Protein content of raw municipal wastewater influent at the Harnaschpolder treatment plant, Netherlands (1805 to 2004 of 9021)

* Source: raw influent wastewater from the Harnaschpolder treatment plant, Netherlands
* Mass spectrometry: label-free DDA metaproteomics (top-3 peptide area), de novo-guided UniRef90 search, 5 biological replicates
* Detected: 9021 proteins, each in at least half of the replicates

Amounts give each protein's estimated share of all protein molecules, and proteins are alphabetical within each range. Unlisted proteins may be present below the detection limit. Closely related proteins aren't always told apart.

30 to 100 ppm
* A0A178GJT2 (OmpA-like domain-containing protein)
* A0A1U9JLK8 (Transporter)
* A0A1U9JMZ3 (3-oxoacyl-[acyl-carrier-protein] reductase)
* A0A241VEQ5 (Peroxiredoxin)
* A0A241WNK5 (Single-stranded DNA-binding protein)
* A0A351M3D3 (Xylose isomerase)
* A0A357GQT1 (CSD domain-containing protein)
* A0A374BQI9 (Alpha-amlyase)
* A0A374EY60 (LPXTG cell wall anchor domain-containing protein)
* A0A3D1HUY6 (Elongation factor G)
* A0A3R6TKL5 (Flagellin)
* A0A3S0SJP8 (Single-stranded DNA-binding protein)
* A0A413QFM1 (Glycosyl hydrolase family 13 catalytic domain-containing protein)
* A0A415SFG2 (TonB-dependent receptor)
* A0A494T3F9 (Imelysin-like iron-regulated protein A-like protein IrpA family)
* A0A494T552 (Cytochrome c domain-containing protein)
* A0A4Q0ZN22 (Aldehyde dehydrogenase)
* A0A5C8BQY8 (30S ribosomal protein S1)
* A0A5C9CQL2 (Chaperonin GroEL)
* A0A928J7T9 (Pyruvate phosphate dikinase)
* A0A929T236 (Large ribosomal subunit protein bL12)
* A0A943S481 (Pyruvate phosphate dikinase)
* A0A973B648 (Alkyl hydroperoxide reductase C)
* A0A9D9VQ67 (Acyl carrier protein)
* A0A9D9WNH5 (Pyruvate:ferredoxin (Flavodoxin) oxidoreductase)
* acpP (Acyl carrier protein) from Alistipes shahii
* ACRYA_0096 (Competence protein ComEA family) from Aliarcobacter cryaerophilus
* ANXA4 (Annexin A4) from Homo sapiens
* ASUIS_0088 (DEAD-box ATP-dependent RNA helicase) from Arcobacter suis
* atpF (ATP synthase subunit b) from Acinetobacter johnsonii
* BBP83_14495 (OmpA-like domain-containing protein) from Acinetobacter celticus
* Bun01g_18520 (Fructose-bisphosphate aldolase) from Bacteroides uniformis
* carB (Carbamoyl-phosphate synthase large subunit) from Segatella copri
* CC1_16260 (Carbohydrate ABC transporter ATP-binding protein CUT1 family (TC 3.A.1.1.-)) from Coprococcus catus
* CE91St12_14300 (RagB/SusD family nutrient uptake outer membrane protein) from Bacteroides uniformis
* CIB84_000482 (Parvalbumin) from Bambusicola thoracicus
* CJ668_01835 (Imelysin) from Aliarcobacter cryaerophilus
* CJ668_06390 (Regulator) from Aliarcobacter cryaerophilus
* CJ669_03075 (Regulator) from Aliarcobacter cryaerophilus
* CJ670_05055 (Plasminogen-binding protein PgbA N-terminal domain-containing protein) from Aliarcobacter cryaerophilus
* CJ671_08575 (Regulator) from Aliarcobacter cryaerophilus
* CJ673_06935 (Competence protein ComEA) from Aliarcobacter cryaerophilus
* CJ673_07040 (Imelysin) from Aliarcobacter cryaerophilus
* CJ673_07955 (Regulator) from Aliarcobacter cryaerophilus
* CK820_G0041666 (CELA3B isoform 1) from Pan troglodytes
* CKMT1A (Creatine kinase U-type, mitochondrial) from Homo sapiens
* CR201_G0018962 (HRNR isoform 1) from Pongo abelii
* DF188_03615 (HP0268 domain-containing protein) from Aliarcobacter skirrowii
* DOL94_12125 (30S ribosomal protein S1) from Acinetobacter baumannii
* DW783_04415 (TonB-dependent receptor) from Phocaeicola vulgatus
* DWV60_15475 (TonB-dependent receptor) from Segatella copri
* DXB72_15070 (Peptidase C-terminal archaeal/bacterial domain-containing protein) from Agathobacter rectalis
* DXD46_22515 (TonB-dependent receptor) from Phocaeicola vulgatus
* EC844_1376 (Single-stranded DNA-binding protein) from Acinetobacter calcoaceticus
* eno (Enolase) from Aliarcobacter cryaerophilus
* eno (Enolase) from Bifidobacterium longum
* ENO3 (Beta-enolase) from Gallus gallus
* ERS852510_02095 (TonB-dependent receptor plug) from Bacteroides uniformis
* EV209_0087 (Phosphate acetyltransferase) from Cuneatibacter caecimuris
* F7D20_06750 (Starch-binding protein) from Segatella copri
* F7D25_15040 (Efflux RND transporter periplasmic adaptor subunit) from Segatella copri
* F7D73_01095 (TonB-dependent receptor) from Segatella copri
* F941_02459 (OmpA-like domain-containing protein) from Acinetobacter bouvetii
* F941_02860 (Acyl-CoA dehydrogenase) from Acinetobacter bouvetii
* fba (Fructose-1 6-bisphosphate aldolase class II) from Parabacteroides johnsonii
* fbaB_1 (Fructose-bisphosphate aldolase class 1) from Bacteroides intestinalis
* fhs (Formate--tetrahydrofolate ligase) from Mordavella massiliensis
* G3580_06815 (OmpA family protein) from Nitrogeniibacter mangrovi
* gpmI (2 3-bisphosphoglycerate-independent phosphoglycerate mutase) from Faecalibacterium duncaniae
* groES (Co-chaperonin GroES) from Streptococcus thermophilus
* Gy5 (Glycinin) from Glycine soja
* H2G1T5 (Small ribosomal subunit protein bS6)
* H9928_07265 (TonB-dependent receptor) from Candidatus Phocaeicola excrementipullorum
* JUP (Junction plakoglobin) from Homo sapiens
* lamB (Maltoporin) from Citrobacter freundii
* LOC100547944 (Folate receptor-like domain-containing protein) from Meleagris gallopavo
* LOC104991099 (Histone H4) from Bison bison
* LOC105165645 (Legumin B-like) from Sesamum indicum
* LOC107320557 (Parvalbumin) from Coturnix japonica
* LOC127780554 (Bifunctional inhibitor/plant lipid transfer protein/seed storage helical domain-containing protein) from Oryza glaberrima
* M72_29401 (Flagellin) from Roseburia faecis
* MUC6 (Mucin 6) from Homo sapiens
* NGX11_01740 (RidA family protein) from Aliarcobacter cryaerophilus
* OCM4 (Parvalbumin) from Gallus gallus
* P02752 (Riboflavin-binding protein) from Gallus gallus
* paaH (3-hydroxybutyryl-CoA dehydrogenase) from Roseburia intestinalis
* pckA (Phosphoenolpyruvate carboxykinase (ATP)) from Algoriphagus aquaeductus
* phoU (Phosphate-specific transport system accessory protein PhoU) from Streptococcus suis
* PREVCOP_04151 (Uncharacterized protein) from Segatella copri
* R6PIM8 (OmpA-like domain-containing protein)
* R7LFC1 (Glutamate dehydrogenase)
* RBP (Riboflavin binding protein) from Gallus gallus
* RJG51_08970 (RidA family protein) from Arcobacter sp. AZ-2023
* RJG51_10245 (Imelysin family protein) from Arcobacter sp. AZ-2023
* RJG54_03560 (Imelysin family protein) from Arcobacter sp. AZ-2023
* RJG58_03640 (RidA family protein) from Arcobacter sp. AZ-2023
* RJG58_04885 (Imelysin family protein) from Arcobacter sp. AZ-2023
* RMP68_04720 (RidA family protein) from Arcobacter cryaerophilus
* RMQ66_09150 (Imelysin family protein) from Arcobacter sp. AZ-2023
* RMQ68_07705 (Imelysin family protein) from Arcobacter sp. AZ-2023
* RMQ68_09120 (RidA family protein) from Arcobacter sp. AZ-2023
* rplA (Large ribosomal subunit protein uL1) from Aequorivita sublithincola
* rplB (Large ribosomal subunit protein uL18c) from Symbiodinium necroappetens
* rplB (Large ribosomal subunit protein uL2) from Zoogloea ramigera
* rplD (Large ribosomal subunit protein uL4) from Paenimyroides tangerinum
* rplJ (Large ribosomal subunit protein uL10) from Arcobacter acticola
* rplL (Large ribosomal subunit protein bL12) from Phocaeicola vulgatus
* rplL (Large ribosomal subunit protein bL12) from Veillonella atypica
* rplP (Large ribosomal subunit protein uL16) from Phocaeicola vulgatus
* rplR (Large ribosomal subunit protein uL18) from Acidovorax ebreus
* rplS (Large ribosomal subunit protein bL19) from Arcobacter caeni
* rplU (Large ribosomal subunit protein bL21) from Tolumonas auensis
* rplY (Large ribosomal subunit protein bL25) from Cloacibacterium normanense
* rpoB (DNA-directed RNA polymerase subunit beta) from Quisquiliibacterium transsilvanicum
* rpsF (Small ribosomal subunit protein bS6) from Oceanimonas pelagia
* rpsH (30S ribosomal protein S8) from Aeromonas media
* rpsH (Small ribosomal subunit protein uS8) from Parabacteroides distasonis
* rpsH (Small ribosomal subunit protein uS8) from Aliarcobacter butzleri
* rpsP (Small ribosomal subunit protein bS16) from Cloacibacterium normanense
* rpsP (Small ribosomal subunit protein bS16) from Elizabethkingia anophelis
* rsfS (Ribosomal silencing factor RsfS) from Aliarcobacter cryaerophilus
* SAMN05216375_11234 (Alpha-1 4 glucan phosphorylase) from Trichococcus ilyis
* SAMN05443638_11139 (D-galactose/methyl-galactoside binding periplasmic protein MglB) from Clostridium fallax
* ssb (Single-stranded DNA-binding protein) from Acinetobacter wanghuae
* tcrA (Homeostatic response regulator transcription factor HsrA) from Aliarcobacter thereius
* tee6_1 (Isopeptide-forming domain-containing fimbrial protein) from Agathobacter rectalis
* thiG (Thiazole synthase) from Arcobacter sp. AZ-2023
* tpiA (Triosephosphate isomerase) from Segatella hominis
* tuf (Elongation factor Tu) from Belliella baltica
* ugpC (Oligosaccharides import ATP-binding protein MsmX) from Streptococcus suis
* UniRef100_UPI0002E69315 (30S ribosomal protein S8)
* UniRef100_UPI00036FB153 (30S ribosomal protein S6)
* UniRef100_UPI00046ADF2C (50S ribosomal protein L7/L12)
* UniRef100_UPI00051B0C28 (30S ribosomal protein S8)
* UniRef100_UPI0005A90533 (30S ribosomal protein S8)
* UniRef100_UPI0005B233A8 (30S ribosomal protein S8)
* UniRef100_UPI00068133D4 (30S ribosomal protein S8)
* UniRef100_UPI0008243FB7 (RidA family protein)
* UniRef100_UPI000824D135 (RidA family protein)
* UniRef100_UPI000825D086 (imelysin family protein)
* UniRef100_UPI000826285E (imelysin family protein)
* UniRef100_UPI0008266D5D (RidA family protein)
* UniRef100_UPI000829C5F9 (imelysin family protein)
* UniRef100_UPI00082A57B1 (imelysin family protein)
* UniRef100_UPI00082E058F (RidA family protein)
* UniRef100_UPI000A1F8B18 (30S ribosomal protein S8)
* UniRef100_UPI000D016546 (RidA family protein)
* UniRef100_UPI000D3E3E0B (30S ribosomal protein S6)
* UniRef100_UPI000DD0709B (30S ribosomal protein S8)
* UniRef100_UPI000E541C93 (TonB-dependent receptor)
* UniRef100_UPI00112F30EF (c-type cytochrome)
* UniRef100_UPI00112F51D2 (thiazole synthase)
* UniRef100_UPI0011E02A89 (RidA family protein)
* UniRef100_UPI00191E61F7 (malate dehydrogenase)
* UniRef100_UPI001BD0A8CB (30S ribosomal protein S8)
* UniRef100_UPI0021B20388 (imelysin family protein)
* UniRef100_UPI0021B27013 (imelysin family protein)
* UniRef100_UPI0021B391DD (RidA family protein)
* UniRef100_UPI0021B41246 (imelysin family protein)
* UniRef100_UPI0021B476C4 (RidA family protein)
* UniRef100_UPI0021B4A8AD (RidA family protein)
* UniRef100_UPI0021B4D7DE (RidA family protein)
* UniRef100_UPI0021B4EB8A (flagellin)
* UniRef100_UPI0021B4F152 (RidA family protein)
* UniRef100_UPI0021B51A68 (imelysin family protein)
* UniRef100_UPI0021B537B8 (RidA family protein)
* UniRef100_UPI0021B55DF9 (RidA family protein)
* UniRef100_UPI0021B56432 (imelysin family protein)
* UniRef100_UPI0021B59A44 (imelysin family protein)
* UniRef100_UPI0021B5AC98 (RidA family protein)
* UniRef100_UPI0021B61D48 (imelysin family protein)
* UniRef100_UPI0021B61DF7 (imelysin family protein)
* UniRef100_UPI0021B652E6 (RidA family protein)
* UniRef100_UPI0021B653FA (imelysin family protein)
* UniRef100_UPI0021B65D76 (imelysin family protein)
* UniRef100_UPI0021B67AD4 (imelysin family protein)
* UniRef100_UPI0021B68750 (RidA family protein)
* UniRef100_UPI0021B68DD4 (imelysin family protein)
* UniRef100_UPI002258F826 (30S ribosomal protein S8)
* UniRef100_UPI0022E7C72E (TonB-dependent receptor)
* UniRef100_UPI002646FD60 (30S ribosomal protein S8)
* UniRef100_UPI00280B452B (class I fructose-bisphosphate aldolase)
* UniRef100_UPI0028A3D434 (glucuronate isomerase)
* UniRef100_UPI002A81AB61 (class I fructose-bisphosphate aldolase)
* UniRef100_UPI002B2510C2 (30S ribosomal protein S8)
* UniRef90_UPI000D3E3E0B (30S ribosomal protein S6)
* UniRef90_UPI00111CA4FF (single-stranded DNA-binding protein)
* UniRef90_UPI001AEF72EF (hypothetical protein)
* UniRef90_UPI001C3FE96C (uncharacterized protein LOC103173099)
* UniRef90_UPI001CC59307 (transferrin-binding protein-like solute binding protein)
* UniRef90_UPI001E1B7CDC (keratin type I cytoskeletal 16)
* UniRef90_UPI001FAF7A20 (class II fructose-bisphosphate aldolase)
* UniRef90_UPI002379FDBF (F0F1 ATP synthase subunit alpha)
* UniRef90_UPI0023DF94B2 (IgGFc-binding protein isoform X1)
* UniRef90_UPI0025D896C1 (BT_3928 family protein)
* UniRef90_UPI002635EA82 (single-stranded DNA-binding protein)
* UniRef90_UPI00288153F3 (porin)
* UniRef90_UPI00294B3C28 (porin family protein)
* W5A_01515 (Glutamate dehydrogenase) from Imtechella halotolerans
* ZIOFF_030124 (Bulb-type lectin domain-containing protein) from Zingiber officinale